**SEPTIN8, Septin 8, Felis catus [A0A2I2UGW7]**

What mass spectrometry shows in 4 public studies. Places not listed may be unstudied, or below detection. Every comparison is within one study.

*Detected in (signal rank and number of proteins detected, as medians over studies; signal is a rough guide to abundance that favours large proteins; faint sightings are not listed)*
brain	#430 of 1300 (1 study)
connective tissue	#690 of 1800 (1 study)
oocytes	#1300 of 3200 (1 study)
renal medulla	#1300 of 2400 (1 study)